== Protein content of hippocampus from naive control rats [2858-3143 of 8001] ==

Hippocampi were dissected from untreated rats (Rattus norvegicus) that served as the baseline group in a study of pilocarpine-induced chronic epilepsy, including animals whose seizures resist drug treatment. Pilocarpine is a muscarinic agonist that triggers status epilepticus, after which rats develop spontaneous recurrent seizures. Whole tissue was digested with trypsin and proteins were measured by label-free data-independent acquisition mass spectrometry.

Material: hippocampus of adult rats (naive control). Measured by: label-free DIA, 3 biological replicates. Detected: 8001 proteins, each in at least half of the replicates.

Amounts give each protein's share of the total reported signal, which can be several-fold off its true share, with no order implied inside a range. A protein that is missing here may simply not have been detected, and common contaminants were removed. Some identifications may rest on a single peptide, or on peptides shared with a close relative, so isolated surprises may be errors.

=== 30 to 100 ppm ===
Gene,Accession,Name
Aamp,G3V7V2,"Angio-associated, migratory cell protein"
Abcc1,Q8CG09,Multidrug resistance-associated protein 1
Acaca,P11497,Acetyl-CoA carboxylase 1
Acads,P15651,"Short-chain specific acyl-CoA dehydrogenase, mitochondrial"
Acot11,F1LX28,Acyl-coenzyme A thioesterase 11
Acsl3,Q63151,Fatty acid CoA ligase Acsl3
Adgrb2,A0A0G2K6N2,Adhesion G protein-coupled receptor B2
Adhfe1,Q4QQW3,"Hydroxyacid-oxoacid transhydrogenase, mitochondrial"
Adissp,Q4KM45,Adipose-secreted signaling protein
Agpat5,A0A8J8YCS6,Agpat5 protein
Agrn,P25304,Agrin
Agtpbp1,A6KAI4,Cytosolic carboxypeptidase 1
Aifm3,D3ZF03,Apoptosis-inducing factor 3
Ankmy2,A0A0G2K8N6,Ankyrin repeat and MYND domain-containing protein 2
Ankrd13d,A6HYX0,"Ankyrin repeat domain 13 family, member D (Predicted)"
Ankrd28,A0A8I5ZRD0,Serine/threonine-protein phosphatase 6 regulatory ankyrin repeat subunit A
Anxa2,Q07936,Annexin A2
Arhgap5,A0A0G2K7N9,Rho GTPase-activating protein 5
Arhgef9,Q9QX73,Rho guanine nucleotide exchange factor 9
Arl2,O08697,ADP-ribosylation factor-like protein 2
Arl6,A0A8I6ACB6,ADP-ribosylation factor-like protein 6
Armc6,A0A9K3Y7P0,Armadillo repeat-containing protein 6
Armc8,F1M943,Armadillo repeat-containing protein 8
Arr3,P36576,Arrestin-C
Atg3,Q6AZ50,Ubiquitin-like-conjugating enzyme ATG3
Atp1a4,Q64541,Sodium/potassium-transporting ATPase subunit alpha-4
Babam2,Q6P7Q1,BRISC and BRCA1-A complex member 2
Bckdhb,P35738,"2-oxoisovalerate dehydrogenase subunit beta, mitochondrial"
Bola3,A6IAM1,BolA-like protein 3
C20h6orf136,A6KT78,Uncharacterized protein RGD1302996
Camsap3,A0A8I6AHT4,"Calmodulin regulated spectrin-associated protein family, member 3"
Carm1,Q4AE70,Histone-arginine methyltransferase CARM1
Cbl,A0A8I6G3R2,E3 ubiquitin-protein ligase CBL
Ccdc177,D4A8V2,Coiled-coil domain containing 177
Cd82,O70352,CD82 antigen
Cdk14,A0A8I5ZUH6,Cyclin-dependent kinase 14
Cdk17,O35831,Cyclin-dependent kinase 17
Cdkl5,A0A8I6A725,Cyclin-dependent kinase-like 5
Cherp,A0A8I6A953,Calcium homeostasis endoplasmic reticulum protein
Chgb,O35314,Secretogranin-1
Chmp1b2,A0A8I6AP66,Charged multivesicular body protein 1B2
Ckap4,D3ZH41,Cytoskeleton-associated protein 4
Clasp1,F1LNR0,Cytoplasmic linker associated protein 1
Clip1,Q9JK25,CAP-Gly domain-containing linker protein 1
Clmn,A0A8I5ZQ75,Calmin
Clpx,Q5U2U0,"ATP-dependent clpX-like chaperone, mitochondrial"
Cog6,Q68FP9,Conserved oligomeric Golgi complex subunit 6
Commd9,A6HNM9,"COMM domain containing 9, isoform CRA_c"
Copg1,Q4AEF8,Coatomer subunit gamma-1
Copg2,A0A0H2UHV9,Coatomer subunit gamma
Copz1,A0A8I6GK73,Coatomer subunit zeta
Coq5,Q4G064,"2-methoxy-6-polyprenyl-1,4-benzoquinol methylase, mitochondrial"
Coq6,Q68FU7,"Ubiquinone biosynthesis monooxygenase COQ6, mitochondrial"
Coro2a,Q6AY36,Coronin
Cryzl1,Q5XI39,Crystallin zeta like 1
Cspg4,Q00657,Chondroitin sulfate proteoglycan 4
Ctsl,P07154,Procathepsin L
Cyfip1,A0A0G2K472,Cytoplasmic FMR1-interacting protein
Cystm1,A0A8I5ZQ00,Cysteine-rich and transmembrane domain-containing protein 1
Cyth3,P97696,Cytohesin-3
D2hgdh,P84850,"D-2-hydroxyglutarate dehydrogenase, mitochondrial"
Daam1,A0A8I6GM04,Disheveled-associated activator of morphogenesis 1
Dcxr,Q920P0,L-xylulose reductase
Ddx46,Q62780,Probable ATP-dependent RNA helicase DDX46
Def6,D3ZCK4,DEF6 guanine nucleotide exchange factor
Desi1,Q4KM30,Desumoylating isopeptidase 1
Dgkg,P49620,Diacylglycerol kinase gamma
Dgkz,O08560,Diacylglycerol kinase zeta
Dguok,A0A0G2K478,Deoxyguanosine kinase
Dhfr,Q920D2,Dihydrofolate reductase
Dnah9,A0A8I6A869,"Dynein, axonemal, heavy chain 9"
Dnajb1,B0K030,"DnaJ (Hsp40) homolog, subfamily B, member 1 (Predicted), isoform CRA_b"
Dnajb2,A0A8I5ZJ88,DnaJ heat shock protein family (Hsp40) member B2
Dnajc3,Q9R0T3,DnaJ homolog subfamily C member 3
Dnph1,O35820,5-hydroxymethyl-dUMP N-hydrolase
Dusp15,B4F7B7,Dual specificity protein phosphatase 15
Dyrk1a,Q63470,Dual specificity tyrosine-phosphorylation-regulated kinase 1A
Eef1d,A0A8I5ZWY7,
Eefsec,A0A8I6AN39,Selenocysteine-specific elongation factor
Eftud2,F1LM66,116 kDa U5 small nuclear ribonucleoprotein component
Eif2s2,A6KI11,Eukaryotic translation initiation factor 2 subunit 2
Elp2,Q496Z0,Elongator complex protein 2
Emc10,Q6AYH6,ER membrane protein complex subunit 10
Emc2,B0BNG0,ER membrane protein complex subunit 2
Emc6,A6HGI2,ER membrane protein complex subunit 6
Ermp1,Q6UPR8,Endoplasmic reticulum metallopeptidase 1
Exoc6,O54923,Exocyst complex component 6
Fbll1,A6HDI9,RCG32973
Fnta,Q04631,Protein farnesyltransferase/geranylgeranyltransferase type-1 subunit alpha
Fry,A0A096MKB4,FRY microtubule binding protein
Fsd1l,A0A0G2JZ60,Fibronectin type III and SPRY domain containing 1-like
Fth1,P19132,Ferritin heavy chain
Fubp3,A6JU26,RCG45587
Galm,Q66HG4,Galactose mutarotase
Gemin4,A6HGU9,Similar to Gem (Nuclear organelle) associated protein 4 (Predicted)
Gfra2,A0A8I6B3J9,GDNF family receptor alpha-2
Ghitm,Q5XIA8,Growth hormone-inducible transmembrane protein
Glrx2,Q6AXW1,"Glutaredoxin-2, mitochondrial"
Gmds,F7FFK9,"GDP-mannose 4,6 dehydratase"
Golga3,A6J2C3,"RCG21481, isoform CRA_b"
Golga7,Q6AYQ1,Golgin subfamily A member 7
Golga7b,A6JHB2,"Similar to golgi autoantigen, golgin subfamily a, 7"
Gpc4,Q642B0,Glypican 4
Gpsm1,Q9R080,G-protein-signaling modulator 1
Gss,P46413,Glutathione synthetase
Gtf2b,P62916,Transcription initiation factor IIB
Hace1,D3ZBM7,E3 ubiquitin-protein ligase HACE1
Hapln2,Q9ESM2,Hyaluronan and proteoglycan link protein 2
Hcn1,Q9JKB0,Potassium/sodium hyperpolarization-activated cyclic nucleotide-gated channel 1
Hcn4,Q9JKA7,Potassium/sodium hyperpolarization-activated cyclic nucleotide-gated channel 4
Hdac11,B2GUW3,Histone deacetylase 11
Hectd1,D3ZLS5,E3 ubiquitin-protein ligase
Hm13,A0A8I6A6G8,MCTS family member 2
Hnrnph3,A0A0G2JVA2,Heterogeneous nuclear ribonucleoprotein H3
Hook3,A0A8I6A0R7,Hook microtubule-tethering protein 3
Hscb,A6J288,Iron-sulfur cluster co-chaperone protein HscB
Hspa12b,D3ZVM5,Heat shock protein family A (Hsp70) member 12B
Ift22,Q5FVJ7,Intraflagellar transport protein 22 homolog
Iglon5,F1LVR0,IgLON family member 5
Ildr2,D3ZGJ1,Immunoglobulin-like domain containing receptor 2
Inpp5a,D3ZZX1,Inositol polyphosphate-5-phosphatase A
Isca2,A6JDY3,"Iron-sulfur cluster assembly 2 homolog, mitochondrial"
Itfg1,Q8R4E1,T-cell immunomodulatory protein
Itga6,A0A8I6AJE9,Integrin subunit alpha 6
Itm2b,Q5XIE8,Integral membrane protein 2B
Itpk1,A0A0G2K7L4,Inositol-tetrakisphosphate 1-kinase
Itsn2,A0A8I6A8K6,Intersectin 2
Katnb1,A0A0G2JX20,Katanin p80 WD40 repeat-containing subunit B1
Kdm1a,A6ITB7,Lysine-specific histone demethylase
Kif3c,O55165,Kinesin-like protein KIF3C
Kit,A0A0G2JTL4,Mast/stem cell growth factor receptor
Krt18,Q5BJY9,"Keratin, type I cytoskeletal 18"
Ktn1,A0A8I5Y832,Kinectin 1
Lactb,A6KEZ7,"Serine beta-lactamase-like protein LACTB, mitochondrial"
Lamp2,P17046,Lysosome-associated membrane glycoprotein 2
Lamp5,Q5PPI4,Lysosome-associated membrane glycoprotein 5
Lamtor4,A6KST9,Ragulator complex protein LAMTOR4
Larp1,A0A8I6GJC3,"La ribonucleoprotein 1, translational regulator"
Larp7,Q5XI01,La-related protein 7
Lmbrd2,A6KGJ3,Similar to RIKEN cDNA 9930036E21 gene (Predicted)
Lmo7,A0A8I6AMI4,LIM domain 7
Lpgat1,F1LTX8,Lysophosphatidylglycerol acyltransferase 1
Lrrc73,Q587K4,Leucine-rich repeat-containing protein 73
Lrrtm1,D4A6D8,Leucine-rich repeat transmembrane neuronal protein 1
Lsm4,A6KA13,U6 snRNA-associated Sm-like protein LSm4
Lyrm4,A6J7D6,RCG44066
Lzic,Q5PQN7,Protein LZIC
Map9,D3ZAG3,Microtubule-associated protein 9
Mavs,Q66HG9,Mitochondrial antiviral-signaling protein
Mecr,Q9Z311,"Enoyl-[acyl-carrier-protein] reductase, mitochondrial"
Mfsd4a,A0A0G2K6P5,Major facilitator superfamily domain-containing protein 4A
Mfsd6,A0A8I6ALE1,Major facilitator superfamily domain-containing protein 6
Micu1,Q6P6Q9,"Calcium uptake protein 1, mitochondrial"
Mmgt1,B5DF51,ER membrane protein complex subunit 5
Mprip,Q9ERE6,Myosin phosphatase Rho-interacting protein
Mrpl37,Q6AXT0,Large ribosomal subunit protein mL37
Mrpl9,Q641X9,Large ribosomal subunit protein bL9m
Mrps28,A6IH67,"RCG41402, isoform CRA_c"
Mt-cyb,P00159,Cytochrome b
Mt-nd3,P05506,NADH-ubiquinone oxidoreductase chain 3
Mtmr6,A0A0G2JXT6,"Phosphatidylinositol-3,5-bisphosphate 3-phosphatase MTMR6"
Myo1b,Q05096,Unconventional myosin-Ib
Nadk2,Q1HCL7,"NAD kinase 2, mitochondrial"
Nat8f4,M0RDW3,N-acetyltransferase 8 (GCN5-related) family member 4
Ndufa11,Q80W89,NADH dehydrogenase [ubiquinone] 1 alpha subcomplex subunit 11
Nherf2,Q920G2,Na(+)/H(+) exchange regulatory cofactor NHE-RF2
Nid2,B5DFC9,Nidogen-2
Nkiras1,A0A8I6APQ3,NFKB inhibitor interacting Ras-like 1
Nolc1,P41777,Nucleolar and coiled-body phosphoprotein 1
Nsdhl,Q5PPL3,"Sterol-4-alpha-carboxylate 3-dehydrogenase, decarboxylating"
Nt5e,P21588,5'-nucleotidase
Osbp2,A0A8I5ZR95,Oxysterol-binding protein
Osgepl1,Q4V7F3,"tRNA N6-adenosine threonylcarbamoyltransferase, mitochondrial"
Ovca2,A6HGP6,Esterase OVCA2
P2rx7,Q64663,P2X purinoceptor 7
Pars2,Q5M7W7,"Probable proline--tRNA ligase, mitochondrial"
Pcyt1b,Q9QZC4,Choline-phosphate cytidylyltransferase B
Pex14,Q642G4,Peroxisomal membrane protein PEX14
Pgs1,A6HL41,CDP-diacylglycerol--glycerol-3-phosphate 3-phosphatidyltransferase
Pi4k2a,Q99M64,Phosphatidylinositol 4-kinase type 2-alpha
Pitpnb,P53812,Phosphatidylinositol transfer protein beta isoform
Pkig,A6JX43,cAMP-dependent protein kinase inhibitor
Plch2,A0A8I6GE85,Phosphoinositide phospholipase C
Plppr3,Q7TMB0,Phospholipid phosphatase-related protein type 3
Plscr3,Q6QBQ4,Phospholipid scramblase 3
Pomgnt2,Q5NDF0,"Protein O-linked-mannose beta-1,4-N-acetylglucosaminyltransferase 2"
Ppfia4,Q91Z80,Liprin-alpha-4
Ppil1,A6JJU2,Peptidyl-prolyl cis-trans isomerase
Ppp2r5a,A6JGZ7,Serine/threonine-protein phosphatase 2A 56 kDa regulatory subunit
Ppp6r2,A0A0G2JV49,"Protein phosphatase 6, regulatory subunit 2"
Ppp6r3,A6HYL0,"RCG47996, isoform CRA_a"
Prex1,A0A8I6GLR6,"Phosphatidylinositol 3,4,5-trisphosphate-dependent Rac exchanger 1 protein"
Prpsap1,Q63468,Phosphoribosyl pyrophosphate synthase-associated protein 1
Prr36,D3ZUH5,Proline rich 36
Psap,P10960,Prosaposin
Psmb8,P28064,Proteasome subunit beta type-8
Ptgds,P22057,Prostaglandin-H2 D-isomerase
Ptpre,B2GV87,Receptor-type tyrosine-protein phosphatase epsilon
Q642A4,Q642A4,UPF0598 protein C8orf82 homolog
Rab31,Q6GQP4,Ras-related protein Rab-31
Rabep1,O35550,Rab GTPase-binding effector protein 1
Ralbp1,Q62796,RalA-binding protein 1
Raly,A0A0G2K974,RALY heterogeneous nuclear ribonucleoprotein
Ranbp10,A6IYS3,RAN binding protein 10 (Predicted)
Rbfox1,A0A8I5ZK82,RNA binding protein fox-1 homolog 1
Rbx1,A0A0G2JUC8,cullin-RING-type E3 NEDD8 transferase
rCG_35584,A6HLP7,Tubulin-specific chaperone D
Rimbp2,Q9JIR1,RIMS-binding protein 2
Rlbp1,A6JC48,Retinaldehyde-binding protein 1
Rnf170,A0A8I5Y6F4,E3 ubiquitin-protein ligase RNF170
Rnps1,Q6AYK1,RNA-binding protein with serine-rich domain 1
Robo1,A0A8I5ZX35,Roundabout guidance receptor 1
Robo2,A0A0G2JZA1,Roundabout guidance receptor 2
Rpe,A0A0G2JW38,Ribulose-phosphate 3-epimerase
Rpl37a,P61515,Large ribosomal subunit protein eL43
Rptor,A6HL94,Regulatory-associated protein of mTOR
Rtn4ip1,A6K6W3,"NAD(P)H oxidoreductase RTN4IP1, mitochondrial"
Rtn4rl2,Q80WD1,Reticulon-4 receptor-like 2
Sap18,A6KHC9,Histone deacetylase complex subunit SAP18
Sarnp,Q498U4,SAP domain-containing ribonucleoprotein
Sbds,Q5RK30,Ribosome maturation protein SBDS
Scarb2,P27615,Lysosome membrane protein 2
Scyl2,A0A0G2JVC2,SCY1-like protein 2
Sdc4,P34901,Syndecan-4
Sec24b,A0A8I6AF73,"SEC24 homolog B, COPII coat complex component"
Selenom,A0A0G2JZZ4,Selenoprotein M
Shc3,O70143,SHC-transforming protein 3
Shisa9,A0A8I6ACW8,Shisa family member 9
Slc22a23,Q9QZG1,Solute carrier family 22 member 23
Slc23a2,Q9WTW8,Solute carrier family 23 member 2
Slc39a10,A0A1W2Q626,Solute carrier family 39 member 10
Slc7a14,D3ZSU3,"Solute carrier family 7, member 14"
Snrnp200,F1LNJ2,U5 small nuclear ribonucleoprotein 200 kDa helicase
Snrnp40,A6ISP1,U5 small nuclear ribonucleoprotein 40 kDa protein
Snrpa1,A6JBP1,"RCG24640, isoform CRA_a"
Spon1,P35446,Spondin-1
Sqor,A0A9K3Y7D1,"Sulfide:quinone oxidoreductase, mitochondrial"
Stk11,D4AE59,Serine/threonine-protein kinase STK11
Stk24,B0LT89,Serine/threonine-protein kinase 24
Strip1,A6HUU8,Striatin-interacting protein 1
Stx2,P50279,Syntaxin-2
Stxbp2,Q62753,Syntaxin-binding protein 2
Supv3l1,Q5EBA1,"ATP-dependent RNA helicase SUPV3L1, mitochondrial"
Syne1,A0A5P8DHN0,Nesprin-1
Tbc1d17,A0A8I6ARY2,TBC1 domain family member 17
Tbcel,Q5PQJ7,Tubulin-specific chaperone cofactor E-like protein
Tbl2,A6J0E6,Transducin beta-like protein 2
Tenm2,Q9R1K2,Teneurin-2
Thrap3,Q5M7V8,Thyroid hormone receptor-associated protein 3
Tial1,A0A8I6GIU6,Tia1 cytotoxic granule-associated RNA binding protein-like 1
Tigar,A0A0G2K8S8,"Fructose-2,6-bisphosphatase TIGAR"
Timm8a,Q9WVA1,Mitochondrial import inner membrane translocase subunit Tim8 A
Tmed4,A6IKS4,"Transmembrane emp24 protein transport domain containing 4 (Predicted), isoform CRA_b"
Tmem126a,Q5HZA9,Transmembrane protein 126A
Tmem132a,Q80WF4,Transmembrane protein 132A
Tnc,B2LYI9,Tenascin
Trhde,Q10836,Thyrotropin-releasing hormone-degrading ectoenzyme
Trpv2,Q9WUD2,Transient receptor potential cation channel subfamily V member 2
Tsc22d3,Q9EQZ1,TSC22 domain family protein 3
Tsfm,Q9QYU2,"Elongation factor Ts, mitochondrial"
Tstd3,A0A8I6GJH7,Thiosulfate sulfurtransferase like domain containing 3
Ttc1,F7ER79,Tetratricopeptide repeat protein 1
Ttc9,A6JDN6,Tetratricopeptide repeat protein 9A
Ttll12,A6HTA1,
Tubgcp3,A0A0G2JUU7,Tubulin gamma complex component 3
Txnl4a,A0A0G2K7P4,N-terminal amino-acid N(alpha)-acetyltransferase NatA
U2af2,A6KNR7,Splicing factor U2AF subunit
Uap1l1,B5DEH4,UDP-N-acetylhexosamine pyrophosphorylase-like protein 1
Ubap2l,A0A8I5ZUK2,Ubiquitin associated protein 2-like
Ube2r2,A0A8J8Y4N8,Ubiquitin-conjugating enzyme E2R 2
Ube4a,Q6P7A2,Ubiquitin conjugation factor E4 A
Ube4b,A0A8I6GAW9,Ubiquitin conjugation factor E4
Ubl3,Q5BJT2,Ubiquitin-like protein 3
Ubl5,A9UMW0,Ubiquitin-like protein 5
Uchl5,A0A8I6GL10,Ubiquitin carboxyl-terminal hydrolase
Umps,A0A8I6A354,Uridine 5'-monophosphate synthase
Unc80,A0A0G2JU17,"Unc-80 homolog, NALCN channel complex subunit"
Usp15,Q9R085,Ubiquitin carboxyl-terminal hydrolase 15
Usp47,A0A0G2JUX4,Ubiquitin carboxyl-terminal hydrolase 47
Vamp3,P63025,Vesicle-associated membrane protein 3
Vldlr,P98166,Very low-density lipoprotein receptor
Vps18,B5DFJ4,Vacuolar protein sorting-associated protein 18 homolog
Vps36,P0C0A2,Vacuolar protein-sorting-associated protein 36
Wdr44,Q9R037,WD repeat-containing protein 44
Zfr,A0A0G2K6C9,Zinc finger RNA-binding protein
Zranb2,O35986,Zinc finger Ran-binding domain-containing protein 2